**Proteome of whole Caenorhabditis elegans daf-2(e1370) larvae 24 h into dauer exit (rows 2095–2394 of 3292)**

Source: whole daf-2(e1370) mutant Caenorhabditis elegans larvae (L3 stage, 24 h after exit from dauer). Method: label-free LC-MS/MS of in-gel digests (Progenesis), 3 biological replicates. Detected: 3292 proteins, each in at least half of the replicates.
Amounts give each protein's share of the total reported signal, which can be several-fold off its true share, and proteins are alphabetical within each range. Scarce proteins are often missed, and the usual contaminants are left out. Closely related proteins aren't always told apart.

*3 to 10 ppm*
Acyl-CoA synthetase 7 (acs-7)
Double-stranded RNA-specific adenosine deaminase adr-2 (adr-2)
Aldehyde dehydrogenase (alh-5)
ALKylated DNA repair protein AlkB homolog (alkb-8)
SUMO-activating enzyme subunit aos-1 (aos-1)
AQuaPorin or aquaglyceroporin related (aqp-1)
Probable actin-related protein 2/3 complex subunit 3 (arx-5)
Autophagy-related protein 18 (atg-18)
Probable uridine-cytidine kinase (B0001.4)
Uncharacterized protein B0035.15 (B0035.15)
SPK domain-containing protein (B0212.3)
Carboxylic ester hydrolase (B0238.1)
Uncharacterized protein B0495.9 (B0495.9)
Biogenic Amine Synthesis related (bas-1)
Bublin coiled-coil protein (bbln-1)
EGF-like domain-containing protein C02B10.3 (C02B10.3)
Uncharacterized protein (C05C10.2)
Domain of unknown function WSN domain-containing protein (C06C6.7)
Uncharacterized protein C08B11.9 (C08B11.9)
Cns1/TTC4 wheel domain-containing protein (C17G10.2)
CUB-like domain-containing protein (C17H12.8)
NADAR domain-containing protein (C23G10.8)
DUF3810 domain-containing protein (C23H3.2)
Uncharacterized protein (C24H12.4)
GOLD domain-containing protein (C26C6.9)
PCI domain-containing protein 2 homolog (C27F2.10)
Methyltransferase BUD23 (C27F2.4)
Ethylmalonyl-CoA decarboxylase (C32E8.9)
UPF0462 protein C4orf33 homolog (C33A12.3)
TPR_REGION domain-containing protein (C34B2.5)
ANK_REP_REGION domain-containing protein (C43H6.3)
Glycerol-3-phosphate phosphatase (C45E5.1)
Domain of unknown function DB domain-containing protein (C49F8.3)
Uridine diphosphate glucose pyrophosphatase NUDT14 (C50F4.16)
Gamma-glutamyltranspeptidase 1 (C53D5.5)
DeHydrogenases, Short chain (C55A6.7)
Carbonic AnHydrase (cah-6)
Coiled-coil and C2 domain-containing protein 1-like (ccct-1)
CCR4-NOT transcription complex subunit 7 (ccf-1)
CCR (Yeast CCR4/NOT complex component) homolog (ccr-4)
CaDHerin family (cdh-10)
Chromo domain-containing protein cec-1 (cec-1)
Glycosyltransferase family 92 protein (CELE_D1014.5)
PLD phosphodiesterase domain-containing protein (CELE_E04F6.4)
DUF4440 domain-containing protein (CELE_F09E10.7)
Transmembrane protein 199 (CELE_F09E5.11)
RRM domain-containing protein (CELE_F11A10.7)
ATPase dynein-related AAA domain-containing protein (CELE_F11C1.5)
Protein transport protein sec16 (CELE_F13B9.1)
TPM domain-containing protein (CELE_F15B9.10)
Beta/gamma crystallin 'Greek key' domain-containing protein (CELE_F15B9.8)
Uridine kinase (CELE_F19B6.1)
Lipid droplet-associated hydrolase (CELE_F26A3.1)
Cytochrome c oxidase polypeptide VIIc (CELE_F26E4.6)
Phosphatidylglycerophosphatase and protein-tyrosine phosphatase 1 (CELE_F28C6.8)
BPTI/Kunitz inhibitor domain-containing protein (CELE_F30H5.3)
Sugar phosphate phosphatase (CELE_F31D4.2)
D-lactate dehydrogenase (cytochrome) (CELE_F32D8.12)
DUF19 domain-containing protein (CELE_F35F10.5)
15-oxoprostaglandin 13-reductase (CELE_F39B2.3)
DUF2013 domain-containing protein (CELE_F41G3.6)
MD-2-related lipid-recognition domain-containing protein (CELE_F42A10.6)
1,2-dihydroxy-3-keto-5-methylthiopentene dioxygenase (CELE_F42F12.4)
UBA domain-containing protein (CELE_F49C12.9)
SH3 domain-containing protein (CELE_F49E2.2)
ZP domain-containing protein (CELE_F52E1.14)
CRAL-TRIO domain-containing protein (CELE_F55D12.2)
Strictosidine synthase conserved region domain-containing protein (CELE_F57C2.5)
WD_REPEATS_REGION domain-containing protein (CELE_JC8.2)
AB hydrolase-1 domain-containing protein (CELE_K01A2.5)
DUF148 domain-containing protein (CELE_K02F3.9)
Carboxylic ester hydrolase (CELE_K07C11.4)
Transmembrane protein 120 homolog (CELE_M01G5.3)
Pyroglutamyl-peptidase 1 (CELE_M04C9.3)
AD domain-containing protein (CELE_M142.5)
EndoU domain-containing protein (CELE_M60.2)
Papain family cysteine protease (CELE_R09F10.1)
Charged multivesicular body protein 4b (CELE_R12C12.5)
Serine racemase (CELE_T01H8.2)
Ectonucleotide pyrophosphatase/phosphodiesterase family member 6 (CELE_T03G6.3)
Small integral membrane protein 26 (CELE_T09A5.15)
tRNA/rRNA methyltransferase SpoU type domain-containing protein (CELE_T14B4.1)
28S ribosomal protein S18c, mitochondrial (CELE_T14B4.2)
HIG1 domain-containing protein (CELE_T20D3.6)
Uncharacterized protein (CELE_T21F4.1)
Vacuolar protein sorting-associated protein VTA1 homolog (CELE_T23G11.7)
Nucleoside-diphosphate kinase (CELE_W04E12.7)
DUF4105 domain-containing protein (CELE_W10G11.19)
MliC domain-containing protein (CELE_Y102A11A.5)
Osteoclast-stimulating factor 1 (CELE_Y106G6H.14)
U3 small nucleolar RNA-associated protein 15 homolog (CELE_Y23H5B.5)
tRNA-dihydrouridine(47) synthase (CELE_Y37E11B.5)
Cytochrome Oxidase Assembly subunits (CELE_Y38C1AA.14)
Armadillo-type protein (CELE_Y38E10A.22)
Protein NDRG3 (CELE_Y48G10A.3)
Nucleolar protein 14 (CELE_Y48G1A.4)
Pre-rRNA-processing protein TSR2 homolog (CELE_Y51H4A.15)
Amidase domain-containing protein (CELE_Y53F4B.18)
SAP domain-containing protein (CELE_Y53G8AR.6)
Slit-like 3 protein (CELE_Y53H1B.2)
Activating signal cointegrator 1 complex subunit 3 (CELE_Y54E2A.4)
Fungal lipase-type domain-containing protein (CELE_Y54G2A.45)
RNA helicase (CELE_Y65B4A.6)
DNA/pantothenate metabolism flavoprotein C-terminal domain-containing protein (CELE_Y71H2AM.6)
AB hydrolase-1 domain-containing protein (CELE_Y73C8B.3)
GPN-loop GTPase 3 (CELE_Y75B8A.14)
DZF domain-containing protein (CELE_Y95B8A.8)
N-alpha-acetyltransferase 20 (CELE_Y97E10AL.3)
Peptidase M1 leukotriene A4 hydrolase/aminopeptidase C-terminal domain-containing protein (CELE_ZC416.6)
Proteoglycan 4 (CELE_ZC449.5)
Glycine N-acyltransferase-like protein (CELE_ZK185.3)
BOS complex subunit TMEM147 (CELE_ZK418.5)
NADH:flavin oxidoreductase/NADH oxidase N-terminal domain-containing protein (CELE_ZK742.3)
Nucleolar protein 9 (CELE_ZK792.5)
tRNA (adenine(58)-N(1))-methyltransferase non-catalytic subunit TRM6 (CELE_ZK858.7)
Acyltransferase 3 domain-containing protein (CELE_ZK899.2)
C. Elegans Y-box (cey-3)
CRAL/TRIO and GOLD domain suppressor of activated Ras (cgr-1)
CHItinase-Like (chil-10)
Cysteine and histidine-rich domain-containing protein 1 (chp-1)
C-type LECtin (clec-150)
C-type LECtin (clec-85)
Conserved Oligomeric Golgi (COG) Component (cogc-3)
Conserved oligomeric Golgi complex subunit 6 (cogc-6)
Conserved oligomeric Golgi complex subunit 8 (cogc-8)
COLlagen (col-107)
Coronin-like protein cor-1 (cor-1)
Cleavage and Polyadenylation Factor (cpf-2)
Cell death-related nuclease 2 (crn-2)
Exosome complex component 10 homolog (crn-3)
COP9 signalosome complex subunit 3 (csn-3)
COP9 signalosome complex subunit 5 (csn-5)
Casein kinase I gamma (csnk-1)
Cytochrome c oxidase subunit 1 (ctc-1)
Peptidyl-prolyl cis-trans isomerase 11 (cyn-11)
DeHydrogenases, Short chain (dhs-2)
DnaJ homolog dnj-10 (dnj-10)
DNaJ domain (Prokaryotic heat shock protein) (dnj-27)
DeoxyUTPase (dut-1)
Adenylate kinase isoenzyme 6 homolog (E02H1.6)
Egalitarian protein homolog (egal-1)
ELongator complex Protein Component (elpc-2)
Ectopic P granules protein 3 (epg-3)
Uncharacterized protein F07F6.4 (F07F6.4)
Calcium load-activated calcium channel homolog (F22B5.10)
Uncharacterized protein F44E2.8 (F44E2.8)
RRP15-like protein (F53E10.6)
Fatty acid amide hydrolase 1 (faah-1)
Fatty Acid/Retinol binding protein (far-5)
Fatty Acid/Retinol binding protein (far-8)
Delta(6)-fatty-acid desaturase fat-3 (fat-3)
F-box A protein (fbxa-64)
F-box A protein (fbxa-65)
FErroChelatase-Like (fecl-1)
FLavin Adenine Dinucleotide synthetase (flad-1)
Transmembrane GTPase fzo-1 (fzo-1)
GAlactosidase/N-Acetylgalactosaminidase (gana-1)
Ras GTPase-activating protein gap-1 (gap-1)
Putative glucosylceramidase 1 (gba-1)
Glutaredoxin domain-containing protein (glrx-22)
Polypeptide N-acetylgalactosaminyltransferase 4 (gly-4)
GPN-loop GTPase 1 (gop-2)
Aspartate aminotransferase (got-2.1)
GRounDhog (Hedgehog-like family) (grd-14)
Glutathione S-Transferase (gst-14)
Glutathione S-Transferase (gst-16)
Glutathione S-Transferase (gst-35)
Glutathione S-Transferase (gst-38)
U6 snRNA-associated Sm-like protein LSm2 (gut-2)
3-hydroxyanthranilate 3,4-dioxygenase (haao-1)
HAlF transporter (PGP related) (haf-6)
HECT and RCC domain E3 ubiquitin ligase (herc-1)
HID-1 (hid-1)
High mobility group protein 1.2 (hmg-1.2)
HuMPback (Dorsal lumps) (hmp-1)
CUB_2 domain-containing protein (hpo-6)
HnRNP F homolog (hrpf-2)
Heat Shock Protein (hsp-25)
Histone H2A.V (htz-1)
Heavy chain, Unconventional Myosin (hum-4)
Innexin (inx-15)
Inositol 1,4,5-trisphosphate receptor itr-1 (itr-1)
Probable inactive acireductone dioxygenase 2 (K07E1.1)
Myotactin form B (let-805)
Pre-mRNA-splicing factor CWC22 homolog (let-858)
DNA ligase 1 (lig-1)
Zinc finger protein lin-13 (lin-13)
LysM Domain (Peptidoglycan binding) protein (lmd-3)
LSM Sm-like protein (lsm-3)
LSM Sm-like protein (lsm-8)
Mesencephalic astrocyte-derived neurotrophic factor homolog (manf-1)
Dual specificity mitogen-activated protein kinase kinase mek-1 (mek-1)
MOG interacting and ectopic P-granules protein 1 (mep-1)
Mitotic chromosome and X-chromosome-associated protein mix-1 (mix-1)
Myosin regulatory light chain (mlc-4)
MethylMalonic Aciduria type B homolog (mmab-1)
Yeast MMS related (mms-19)
Probable pre-mRNA-splicing factor ATP-dependent RNA helicase mog-5 (mog-5)
Mannosyl-oligosaccharide glucosidase (mogs-1)
MO25 (MOuse embryo scaffolding Protein) homolog (mop-25.1)
Mitochondrial Ribosomal Protein, Large (mrpl-14)
Mitochondrial Ribosomal Protein, Large (mrpl-16)
Mitochondrial Ribosomal Protein, Large (mrpl-17)
Mitochondrial Ribosomal Protein, Large (mrpl-21)
Mitochondrial Ribosomal Protein, Large (mrpl-22)
Large ribosomal subunit protein uL23m (mrpl-23)
Mitochondrial Ribosomal Protein, Large (mrpl-28)
Mitochondrial Ribosomal Protein, Large (mrpl-30)
Mitochondrial Ribosomal Protein, Large (mrpl-4)
Mitochondrial Ribosomal Protein, Large (mrpl-47)
Mitochondrial sorting homolog (mspn-1)
Metaxin-2 homolog (mtx-2)
NASP (Human Nuclear Autoantigenic Sperm Protein) homolog (nasp-2)
N-alpha-AcetylTransferase C complex subunit (natc-1)
Putative nudix hydrolase 6 (ndx-6)
Putative nudix hydrolase 7 (ndx-7)
Ubiquitin-like protein NEDD8 (ned-8)
Annexin (nex-2)
NITrilase (nit-1)
NONO (Conserved nuclear protein, aka PSF) homolog (nono-1)
Nucleoporin SEH1 (npp-18)
Deoxyribonuclease-2 (nuc-1)
Notch ligand osm-11 (osm-11)
Protein pad-1 (pad-1)
Serine/threonine-protein kinase par-1 (par-1)
Patterned Expression Site (pes-7)
Putative acid phosphatase 11 (pho-11)
Intestinal acid PHOsphatase (pho-14)
ParvulIN of Nematode (pinn-4)
PLeiotropic ReGulator (Vertebrate) homolog (plrg-1)
Protein Phosphatase 2A (Two A) Regulatory subunit (pptr-2)
Prion-like-(Q/N-rich)-domain-bearing protein (pqn-83)
Yeast PRP (Splicing factor) related (prp-17)
Protein patched homolog 3 (ptc-3)
PaTched Related family (ptr-23)
R151.8A protein (R151.8A)
Ras-related protein rab-6.1 (rab-6.1)
mRNA export factor rae-1 (rae-1)
RaBConnectin related (rbc-1)
RNA Binding Motif protein homolog (rbm-28)
REversed POlarity in early embryos (repo-1)
Protein RER1 homolog (rer-1)
NEDD8-activating enzyme E1 catalytic subunit (rfl-1)
Putative ATP-dependent RNA helicase rha-2 (rha-2)
Reactive oxygen species modulator 1 (rmo-1)
RNP (RRM RNA binding domain) containing (rnp-2)
Kinetochore-associated protein rod-1 (rod-1)
Probable DNA-directed RNA polymerases I and III subunit RPAC2 (rpac-19)
RNA Polymerase II (B) subunit (rpb-3)
DNA-directed RNA polymerase subunit beta (rpc-2)
Probable 26S proteasome regulatory subunit rpn-6.2 (rpn-6.2)
Regulator of telomere elongation helicase 1 homolog (rtel-1)
Probable S-adenosylmethionine synthase 3 (sams-3)
Seryl Amino-acyl tRNA Synthetase (sars-2)
Cohesin subunit scc-3 (scc-3)
Exocyst complex component 2 (sec-5)
Exocyst complex component 4 (sec-8)
ShK domain and PerOxidase domain containing protein (skpo-3)
Probable small nuclear ribonucleoprotein G (snr-7)
Superoxide dismutase [Mn] 2, mitochondrial (sod-3)
Spindle-defective protein 5 (spd-5)
SynaptoPHysin (sph-1)
FACT complex subunit spt-16 (spt-16)
Cuticle collagen 1 (sqt-3)
Putative steroid dehydrogenase 1 (stdh-1)
Seven WD repeats, AN11 family (swan-1)
SYMpleKin cleavage and polyadenylation factor (symk-1)
Probable inactive acireductone dioxygenase 1 (T01D1.4)
Acidic leucine-rich nuclear phosphoprotein 32-related protein 2 (T19H12.2)
Neuferricin homolog (tag-131)
Tubulin-specific chaperone B (tbcb-1)
Transmembrane protein 131 homolog (tmem-131)
TropoNin T (tnt-3)
TOMosyn synaptic protein (tom-1)
DNA topoisomerase 1 (top-1)
tRNA (guanine(26)-N(2))-dimethyltransferase (trm-1)
TRansport Protein Particle (trpp-1)
Thioredoxin (trx-4)
ThioRedoXin Reductase (trxr-1)
Tetratricopeptide repeat protein 36 (ttc-36)
TransThyretin-Related family domain (ttr-25)
TransThyretin-Related family domain (ttr-30)
TransThyretin-Related family domain (ttr-31)
Transthyretin-like protein 5 (ttr-5)
TransThyretin-Related family domain (ttr-8)
Thymidylate synthase (tyms-1)
Ubiquitin carboxyl-terminal hydrolase (ubh-3)
UBR E3 ubiquitin ligase homolog (ubr-5)
UBX domain-containing protein 4 (ubxn-4)
UBX domain-containing protein 6 (ubxn-6)
Ubiquinol-Cytochrome c oxidoReductase complex (ucr-2.3)
Uncharacterized protein (unc-52)
V-type proton ATPase 21 kDa proteolipid subunit c'' (vha-4)
Related to yeast Vacuolar Protein Sorting factor (vps-2)
5'-3' exoribonuclease 1 (xrn-1)
Phytanoyl-CoA dioxygenase domain-containing protein 1 homolog (Y105C5B.9)
Ribosome biogenesis protein NOP53 (Y39B6A.33)
DOMON domain-containing protein Y73F4A.1 (Y73F4A.1)
Protein BCCIP homolog (ZK1127.4)
Brix domain-containing protein ZK795.3 (ZK795.3)